Title: Frg1, Protein FRG1, Mus musculus [P97376]

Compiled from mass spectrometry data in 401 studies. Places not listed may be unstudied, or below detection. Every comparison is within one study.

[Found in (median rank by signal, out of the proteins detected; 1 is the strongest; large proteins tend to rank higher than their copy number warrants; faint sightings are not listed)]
* pancreatic cancer organoids; #810 of 5100 (1 study)
* naive CD8+ T cells; #790 of 4700 (2 studies, 600 to 990)
* hematopoietic progenitor cells; #960 of 6600 (1 study)
* CD4+ T cells; #1100 of 6600 (8 studies, middle half 880 to 1100)
* thymus; #1200 of 7900 (2 studies, 1000 to 1300)
* CGR8 cells; #1000 of 6000 (1 study)
* pre-B cells; #810 of 3000 (2 studies, 740 to 880)
* spinal cord macrophages; #1400 of 8400 (1 study)
* B cells; #1200 of 6000 (3 studies, 880 to 2000)
* blood progenitor cells; #1400 of 8300 (1 study)
* Neuro-2a cells; #1300 of 6900 (3 studies, 1300 to 1900)
* pluripotent stem cells; #1300 of 7000 (1 study)
* bone marrow inflammatory monocytes; #1300 of 6700 (1 study)
* CD8+ T cells; #1300 of 6500 (15 studies, middle half 1100 to 1500)
* activated splenocytes; #1200 of 5000 (1 study)
* naive CD4+ T cells; #960 of 3500 (4 studies, 820 to 1800)
* MutuDC cells; #1300 of 6400 (1 study)
* γδT17 cells; #1300 of 6100 (1 study)
* BMA3.1A7 cells; #1200 of 5500 (1 study)
* spleen B cells; #1300 of 5900 (2 studies, 990 to 1500)
* activated B cells; #1500 of 7800 (2 studies, 1300 to 1700)
* bone marrow neutrophils; #1100 of 4000 (3 studies, 940 to 1700)
* hematopoietic stem cells; #1200 of 5100 (2 studies, 1000 to 1400)
* bone marrow pro/pre-B cells; #1200 of 4200 (1 study)
* T cells; #1300 of 5100 (4 studies, 930 to 1700)
* RAW264.7 cells; #1300 of 4900 (5 studies, 1100 to 1900)
* jejunum; #1600 of 7600 (2 studies, 930 to 2300)
* NSC-34 cells; #1500 of 6300 (1 study)
* CLU177 cells; #1200 of 4100 (1 study)
* Th2 cells; #1600 of 7200 (2 studies, 1200 to 2000)
* Hoxb8 progenitor cells; #1300 of 4800 (1 study)
* IMG microglial cells; #1700 of 7700 (2 studies)
* induced regulatory T cells; #1200 of 3800 (1 study)
* spermatogonia; #1500 of 5900 (2 studies, 760 to 2200)
* leukemia stem cells; #1500 of 6100 (2 studies)
* natural killer cells; #1300 of 4600 (2 studies, 1100 to 1600)
* marginal zone B cells; #1400 of 4900 (1 study)
* splenic marginal zone B cells; #1400 of 4900 (1 study)
* J774A.1 cells; #1500 of 5900 (1 study)
* kidney glomerulus; #1900 of 8800 (1 study)
* colon (Mus musculus with Citrobacter rodentium); #1400 of 4700 (1 study)
* lineage-negative bone marrow cells; #1300 of 4000 (1 study)
* activated CD4+ T cells; #1400 of 4800 (1 study)
* splenic red pulp macrophages; #1700 of 6400 (1 study)
* cytotoxic T cells; #1700 of 6600 (5 studies, 1400 to 2200)
* spleen; #1700 of 6600 (11 studies, middle half 1300 to 2300)
* AML cells; #1600 of 5600 (1 study)
* neural retina; #1700 of 6200 (2 studies)
* intestinal epithelial cells; #1900 of 7300 (1 study)
* fetal liver HSPCs; #1400 of 3800 (1 study)
* activated T cells; #1100 of 2300 (1 study)
* muscle stem cells; #1700 of 5900 (2 studies, 1100 to 2400)
* mIMCD-3 cells; #1600 of 5100 (2 studies, 1500 to 1700)
* hepatoma cells; #2100 of 8600 (1 study)
* retina; #1600 of 4800 (7 studies, 1200 to 2700)
* lymph node T cells; #1900 of 7000 (1 study)
* splenic CD4+ T cells; #960 of 1700 (1 study)
* retinal progenitor cells; #1600 of 4700 (1 study)
* preMegE bone marrow progenitors; #1500 of 4200 (1 study)
* immortalized bone marrow-derived macrophages; #1600 of 4400 (5 studies, 1400 to 2600)
* peritoneal macrophages; #2000 of 6800 (1 study)
* LLC cells; #1800 of 5500 (1 study)
* embryonic stem cells; #1700 of 5000 (24 studies, middle half 1300 to 1900)
* MEF cells; #1800 of 5100 (1 study)
* synovial fluid cells; #1400 of 3100 (1 study)
* peritoneal exudate cells; #1700 of 4700 (1 study)
* colon epithelium (Mus musculus with Citrobacter rodentium); #2000 of 6300 (1 study)
* ML-1 cells; #2100 of 7000 (1 study)
* RAW264.7 cells (Mus musculus with Streptococcus suis); #1300 of 2800 (1 study)
* neural stem cells; #2000 of 6000 (2 studies, 1800 to 2100)
* bone marrow monocytes; #1600 of 4100 (1 study)
* preCFU-E bone marrow progenitors; #1700 of 4400 (1 study)
* peritoneal mast cells; #1800 of 4700 (1 study)
* pancreatic epithelial cells; #1900 of 5400 (1 study)
* glomeruli; #2600 of 9700 (1 study)
* lung adenocarcinoma cells; #2000 of 5500 (1 study)
* Hoxb8-FL cells; #1300 of 2600 (1 study)
* B16 cells; #2000 of 5600 (1 study)
* blood myeloid cells; #2100 of 6000 (1 study)
* bone marrow; #1800 of 4400 (4 studies, 1200 to 2300)
* small cell lung cancer cells; #2000 of 5700 (1 study)
* podocytes; #2300 of 7400 (1 study)
* N9 microglia; #2100 of 6300 (1 study)
* Ba/F3 cells; #1900 of 4900 (3 studies, 1300 to 2000)
* posterior presomitic mesoderm; #2300 of 7400 (1 study)
* gastruloids; #1900 of 5000 (1 study)
* blood basophils; #1700 of 3700 (1 study)
* spermatocytes; #2300 of 7000 (1 study)
* neocortex; #2000 of 5100 (1 study)
* Hoxb8-derived neutrophils; #1700 of 3900 (1 study)
* femur; #2200 of 6200 (1 study)
* small intestine; #2200 of 6000 (2 studies, 1700 to 2700)
* KP-1 cells; #1700 of 3600 (1 study)
* E0771 cells; #2200 of 6000 (1 study)
* blastocyst; #1900 of 4400 (3 studies, 1600 to 2300)
* microglia; #2200 of 6000 (9 studies, middle half 1200 to 2500)
* pelvis; #2300 of 6100 (1 study)
* colon; #2600 of 8200 (4 studies, 1800 to 3200)
* inhibitory forebrain neurons; #1800 of 3800 (1 study)
* spleen T cells; #1700 of 3300 (1 study)
* BV-2 cells; #2400 of 6200 (3 studies, 1100 to 2400)
* large intestine; #2600 of 7300 (1 study)
* Pfa1 cells; #1900 of 4100 (1 study)
* cultured microglia; #2500 of 7000 (1 study)
* bone marrow-derived macrophages; #2400 of 6300 (6 studies, 1600 to 3000)
* intestinal crypts; #1900 of 3800 (2 studies, 1400 to 2400)
* ovary; #2600 of 6900 (2 studies, 2500 to 2600)
* anterior presomitic mesoderm; #2700 of 7500 (1 study)
* Hepa 1-6 cells; #2400 of 6100 (2 studies, 2300 to 2600)
* colon epithelial cells; #2600 of 6800 (3 studies, 1900 to 3900)
* cardiac outflow tract; #2500 of 6200 (1 study)
* small intestine epithelium; #2200 of 4900 (1 study)
* embryonic fibroblasts; #2400 of 5900 (22 studies, middle half 2100 to 2800)
* somites; #2700 of 7500 (1 study)
* KPK cells; #1900 of 3700 (1 study)
* intestine; #2800 of 7600 (3 studies, 1200 to 3900)
* embryo head; #2700 of 7400 (1 study)
* mast cells; #2600 of 6600 (1 study)
* neuroblastoma tumor; #2900 of 8200 (2 studies, 2500 to 3300)
* T-cell blasts; #2100 of 4100 (1 study)
* kidney medullary cells; #2100 of 4200 (1 study)
* B16-F10 cells; #2800 of 7400 (1 study)
* forearm bone; #2600 of 6400 (1 study)
* glomerular endothelial cells; #2100 of 4000 (1 study)
* glomerulus; #2600 of 6200 (4 studies, 890 to 3400)
* spinal cord stem cell cultures; #2300 of 4900 (1 study)
* fibroblasts; #2700 of 6400 (2 studies)
* diaphragm; #2700 of 6100 (1 study)
* lung neutrophils; #2200 of 4000 (2 studies, 1800 to 2600)
* round spermatids; #2700 of 6100 (2 studies, 2300 to 3100)
* immortalized macrophages; #2400 of 4900 (1 study)
* LM3 cells; #2600 of 5800 (1 study)
* mammary tumor cells; #1800 of 2800 (2 studies)
* heart; #2700 of 6000 (2 studies, 2100 to 3400)
* NIH-3T3 cells; #2700 of 5700 (5 studies, 2000 to 3600)
* Th17 cells; #2400 of 4600 (2 studies, 1800 to 3000)
* tenocytes; #2800 of 6200 (1 study)
* intestinal organoids; #2600 of 5300 (2 studies, 2200 to 3000)
* cortical thymic epithelial cells; #1900 of 2900 (1 study)
* C2C12 myotubes; #2600 of 5300 (2 studies, 2200 to 3000)
* lung tumor; #2400 of 4400 (1 study)
* mesangial cells; #2100 of 3500 (1 study)
* stomach; #3200 of 7700 (3 studies, 2600 to 3600)
* lung; #3000 of 6800 (10 studies, middle half 2600 to 3500)
* cortical GFP-negative cells; #2500 of 4700 (1 study)
* nucleus pulposus; #2400 of 4300 (1 study)
* liver sinusoidal endothelial cells; #3000 of 6500 (1 study)
* forebrain excitatory neurons; #2500 of 4700 (1 study)
* calvaria; #2500 of 4600 (1 study)
* liver-recruited macrophages; #2500 of 4600 (1 study)
* bEnd.3 cells; #2700 of 5300 (2 studies, 2700 to 2800)
* macrophages; #2800 of 5500 (2 studies, 2600 to 3000)
* embryonic cerebral cortex; #3000 of 6200 (2 studies, 2700 to 3200)
* pancreatic islets; #3500 of 8400 (3 studies, 3300 to 4200)
* AML12 cells; #2400 of 4100 (3 studies, 2000 to 2700)
* dorsal root ganglion; #3600 of 8800 (2 studies, 2200 to 5100)
* head; #2900 of 5800 (1 study)
* testis; #3400 of 7800 (4 studies, 1700 to 4400)
* embryo; #2900 of 5700 (1 study)
* paw skin; #3200 of 6900 (2 studies, 3100 to 3400)
* cortical neurons; #3100 of 6500 (4 studies, 1400 to 3700)
* brain endothelial cells; #3100 of 6400 (2 studies)
* primary myoblasts; #3000 of 6000 (1 study)
* alveolar type 2 cells; #2400 of 3700 (1 study)
* cancer-associated fibroblasts; #2900 of 5500 (1 study)
* GT1-7 cells; #2600 of 4200 (1 study)
* C2C12 cells; #3100 of 6100 (2 studies, 2900 to 3400)
* cerebellum; #3300 of 6700 (4 studies, 1700 to 3500)
* forebrain; #3600 of 7600 (1 study)
* MIN6 cells; #3100 of 5600 (2 studies, 1800 to 4400)
* Paneth cells; #2900 of 4600 (1 study)
* Paneth cells (Mus musculus with Salmonella enterica); #2900 of 4600 (1 study)
* cortical astrocytes; #3500 of 6500 (1 study)
* preosteoclasts; #3200 of 5600 (1 study)
* skeletal muscle; #3800 of 7500 (2 studies, 3400 to 4100)
* mini-oocytes; #3400 of 6000 (1 study)
* epididymal white adipose tissue; #3200 of 5300 (2 studies, 3000 to 3500)
* cerebral cortex; #3200 of 5000 (2 studies, 1700 to 4600)
* distal colon; #3500 of 6000 (1 study)
* lung fibroblasts; #3800 of 7100 (1 study)
* thoracic aorta; #4000 of 7900 (1 study)
* kidney; #3700 of 6600 (9 studies, middle half 3300 to 4100)
* adipose tissue; #3700 of 6500 (1 study)
* striatum; #4000 of 7700 (2 studies, 2500 to 5500)
* liver; #3600 of 6300 (26 studies, middle half 3300 to 4100)
* subcutaneous white adipose tissue; #3600 of 6100 (3 studies, 3400 to 5000)
* pancreatic cancer cells; #3900 of 7100 (1 study)
* heart left ventricle; #3400 of 5100 (1 study)
* MH22a cells; #3800 of 6300 (1 study)
* cardiomyocytes; #3700 of 5800 (2 studies, 3400 to 4000)
* kidney tubules; #3800 of 6100 (2 studies, 3500 to 4000)
* brain; #4300 of 7700 (6 studies, 4000 to 5200)
* ileum; #3900 of 6100 (1 study)
* sciatic nerve; #4200 of 7000 (3 studies, 3000 to 4600)
* gonadal adipose tissue; #4100 of 6400 (1 study)
* hepatocytes; #4300 of 7100 (2 studies, 3600 to 5000)
* visceral adipose tissue; #4100 of 6400 (2 studies, 2200 to 5900)
* proximal colon; #4000 of 5900 (1 study)
* hippocampus; #4400 of 7000 (4 studies, 2600 to 4600)
* cortex; #4400 of 6700 (1 study)
* gonadal white adipocytes; #4700 of 7600 (1 study)
* pancreas; #4600 of 7400 (2 studies, 4600 to 4700)
* primary neurons; #5600 of 9200 (1 study)
* subcutaneous adipose tissue; #6000 of 8700 (1 study)

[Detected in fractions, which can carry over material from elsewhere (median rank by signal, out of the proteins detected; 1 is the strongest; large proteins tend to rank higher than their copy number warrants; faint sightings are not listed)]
* RAW264.7 cells, phagosomes; #370 of 2800 (1 study)
* embryonic stem cells, acid-extracted histones; #250 of 1200 (1 study)
* embryonic stem cells, nucleus; #670 of 6700 (1 study)
* embryonic stem cells, chromatin; #550 of 3500 (5 studies, 400 to 850)
* leptotene/zygotene spermatocytes, chromatin; #390 of 1700 (1 study)
* brain endothelial cells, extracellular vesicles; #680 of 4900 (1 study)
* embryonic stem cells, nuclear extract; #640 of 3800 (1 study)
* early differentiated embryonic stem cells, chromatin; #760 of 4200 (1 study)
* induced regulatory T cells, cell surface; #580 of 2400 (1 study)
* pluripotent stem cells, chromatin; #1000 of 5600 (1 study)
* J774 macrophages, light membranes; #820 of 3100 (1 study)
* bone marrow, cytoplasm; #1300 of 7300 (1 study)
* epiblast stem cells, chromatin; #970 of 4000 (1 study)
* brain microvessels, microvascular fragments; #1500 of 9100 (1 study)
* retina outer nuclear layer, outer nuclear layer; #940 of 3200 (1 study)
* bone marrow, membranes; #2100 of 8500 (1 study)

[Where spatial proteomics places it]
* nucleus; liver, RAW264.7 cells

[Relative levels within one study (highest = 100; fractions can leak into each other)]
* blastocyst 100, morula 55, 8-cell embryo 47, 4-cell embryo 43, down to late 1-cell embryo 19
* microglia 100, BV-2 cells 32, cultured microglia 22
* small intestine 100, bone marrow 73, large intestine 68, lung 56, down to brain 21
* dorsal root ganglion 100, dorsal spinal cord 65, paw skin 48, sciatic nerve 24
* fractions of neural stem cells: nucleus 100, cytosol 64, whole 48
* cerebellum 100, olfactory bulb 86, tectum 55, septum 48, down to hippocampus 47
* fractions of 4T1 cells: small extracellular vesicles 100, large extracellular vesicles 66, 2800 g pellet 52, blebbisomes 25, down to motile vesicles 25

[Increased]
* primary B cells from mouse lymph nodes, activated in culture; rapamycin vs no rapamycin, both with anti-IgM + anti-CD40 + IL-4: 1.5-fold (n=3)
* blastocysts from C57BL/6J female x PWK/PhJ male mice, cultured in vitro from 8-cell embryos vs full-grown oocytes of C57BL/6J female mice; blastocyst vs full-grown oocyte: quantified only in Blastocyst (n=2)
* mouse C3H10T1/2 cells; Acly shRNA knockdown vs control: 1.6-fold (n=3)
* hypothalamus of male diet-induced obese C57BL/6J mice; GLP-1RA/tesaglitazar conjugate vs vehicle: 1.7-fold (n=5)
* oocyte-like cells (mini-oocytes) induced in culture from mouse embryonic stem cells vs fully grown oocytes collected from ovaries of mice; 4F mini-oocytes (day 21) vs in vivo fully grown oocytes: 1.9-fold (n=3)
* pancreas of mice; cerulein-induced acute pancreatitis vs sham: 1.6-fold (n=6)

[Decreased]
* primary B cells from mouse lymph nodes, activated in culture; LPS + IL-4 stimulation vs naive: 2-fold (n=3)
* primary B cells from mouse lymph nodes; activated vs naive: 1.8-fold (n=3)
* CD19+ B cells sorted from lymph nodes of adult C57BL/6 mice; LPS and IL-4 (24 h) vs naive: 1.7-fold (n=3)
* B cells purified from lymph nodes of adult C57BL/6 mice; anti-CD40 + IL-4 (40 h) vs naive: 2.7-fold (n=3)
* B cells purified from lymph nodes of adult C57BL/6 mice; anti-IgM (40 h) vs naive: 2.2-fold (n=3)
* B cells purified from lymph nodes of adult C57BL/6 mice; anti-IgM + anti-CD40 (40 h) vs naive: 2.2-fold (n=3)
* B cells purified from lymph nodes of adult C57BL/6 mice; anti-IgM + anti-CD40 + IL-4 (40 h) vs naive: 2.7-fold (n=3)
* B cells purified from lymph nodes of adult C57BL/6 mice; anti-IgM + IL-4 (40 h) vs naive: 2.9-fold (n=3)
* cytoplasmic fraction of bone marrow cells from INR leukemic mice co-cultured with bone marrow endothelial cells; Compound 27 Elovl1 inhibitor (5 days) vs vehicle: 1.8-fold (n=3)
* membrane fraction of bone marrow cells from INR leukemic mice co-cultured with bone marrow endothelial cells; Compound 27 Elovl1 inhibitor (7 days) vs vehicle: 1.8-fold (n=3)
* brain of C57BL/6J mice; 4 weeks vs 1 week of age: 1.6-fold (n=9)
* primary CD4+ T cells from mice transduced with an empty vector; CD3/CD28 activation for 48 h vs non-stimulated, empty vector: 1.6-fold (n=4)
* CD8+ T cells from wild-type mice; CD3/CD28 stimulation for 48 h vs not stimulated, Foxk1 knockout: 2-fold (n=4)
* EpCAM+ colonic epithelial cells sorted from distal colon of C57BL/6 mice; wild-type C. rodentium-attached cells (6 dpi) vs uninfected: 1.3-fold (n=3)
* mouse EPP2 pancreatic cancer cells with doxycycline-induced Cas9; Ctu1 knockout vs control, both DMSO: 1.7-fold (n=5)
* mouse EPP2 pancreatic cancer cells with doxycycline-induced Cas9; Elp3 knockout vs control, both DMSO: 1.7-fold (n=5)
* mouse EPP2 pancreatic cancer cells with doxycycline-induced Cas9; Ctu1 knockout vs control, both with 50 nM rapamycin: 2-fold (n=5)
* mouse EPP2 pancreatic cancer cells with doxycycline-induced Cas9; Elp3 knockout vs control, both with 50 nM rapamycin: 1.7-fold (n=5)
* immortalized bone-marrow-derived macrophages from mice; Pam3CSK4 priming then transfected Kdo2-lipid A vs untreated: 3.1-fold (n=3)
* leukemia stem cell-enriched GFP+Kit+ bone marrow cells from mice transplanted with LSK cells transduced with an oncogene; AML1-ETO-driven vs MLL-AF9-driven leukemia: 1.7-fold (n=4)
* oocytes isolated from mouse ovaries; postnatal day 5 vs day 2: 2.3-fold (n=6)
* flow-sorted splenic CD4+ T cells from Plasmodium chabaudi-infected mice at day 6 of infection; activated (CD11a-positive) vs control (CD11a-negative) CD4+ T cells, in P2rx7 knockout mice: 1.5-fold (n=3)

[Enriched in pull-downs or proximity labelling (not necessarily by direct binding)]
* brain tissue of wild-type and R6/2 Huntington's disease model mice, co-immunoprecipitation; anti-RBM5 rabbit antibody pull-down vs no-antibody control, wild type: quantified only in WT RBM5 rabbit Ab (n=4)
* BiCAP GFP-trap pull-downs of FAM134B1-Venus fragment complexes from C2C12 myotubes; doxycycline-induced V2 complementation vs no doxycycline: 2.6-fold (n=4)
* BiCAP GFP-trap pull-downs of FAM134B1-Venus fragment complexes from C2C12 myotubes; FAM134B1/FAM134B2 complex pull-down vs uninduced control: 3.7-fold (n=4)
* nuclear extracts of mouse embryonic stem cells incubated with beads; Klf2 pull-down vs control pull-down: 4.6-fold (n=2, technical repeats)
* streptavidin pull-downs of nuclear lysates from mouse embryonic stem cells expressing BASU-tagged constructs; CBX1 reader-BASU pull-down vs nuclear BASU alone: 2-fold (n=4)
* anti-FLAG pull-downs from Eif4a2-knockout mouse embryonic stem cells; FLAG-Eif4a2 isoform 1 pull-down vs empty FLAG vector: 2.6-fold (n=3)
* anti-FLAG pull-downs from crosslinked chromatin of mouse embryonic stem cells; Morc3-3xFLAG pull-down vs untagged control pull-down: quantified only in Morc3-FLAG (n=3)
* EU-RNA click-chemistry pull-downs from mouse embryonic stem cells; EU-labelled vs no-EU control, 6 h of NANOG degradation: 2.4-fold (n=3)
* pull-downs with avidin beads from mouse liver lysate; RACK2 pull-down vs beads without RACK2, both with 10 uM KIKIC peptide: 2-fold (n=2)
* RIME antibody pull-downs from mouse Neuro-2a cells; anti-ARGLU1 pull-down vs IgG, both dexamethasone-treated: 44-fold (n=2)
* nucleic acid affinity pull-downs from lysates of mouse RAW 264.7 macrophages; RNA:ISD hybrid vs single-stranded ISD DNA: 5.2-fold (n=4)

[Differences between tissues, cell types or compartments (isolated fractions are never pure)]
* extracellular vesicles from mouse 4T1 breast cancer cells; MoVes vs small EVs: 3.1-fold lower (n=3)
* extracellular vesicles from mouse 4T1 breast cancer cells; MoVes vs large EVs: 2.6-fold lower (n=3)
* Mus musculus; cerebellum vs frontal cortex: 2-fold higher (n=8)
* Mus musculus; liver vs brain: 1.7-fold higher (n=2)
* Mus musculus nuclear extract; lung vs liver, ZT10: 2-fold higher (n=3)
* mouse neural stem cells; nucleus vs whole cell input: 2.1-fold higher (n=4)
* mouse neural stem cells; nucleus vs cytosol: 1.5-fold higher (n=4)
* Mus musculus; outer nuclear layer vs photoreceptor segments, in control mice: 11-fold higher (n=6)
* Mus musculus T-cell blasts; TIS vs parental cell lysate: quantified only in CD4 T cells (n=3)

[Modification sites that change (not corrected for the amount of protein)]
* S201 phosphorylation (P97376): mouse Ba/F3 pro-B cells expressing JAK2; JAK2 V617F vs wild-type JAK2, both untreated: quantified only in WT untreated (n=4)
* S201 phosphorylation (P97376): mouse Ba/F3 pro-B cells expressing JAK2 V617F; Ybx1 shRNA knockdown vs non-targeting shRNA: 1.5-fold higher (n=4)
* S201 phosphorylation (P97376): mouse Ba/F3 cells expressing FLT3-ITD with the insertion in the juxtamembrane domain; quizartinib (24 h) vs untreated: 2.5-fold higher (n=4)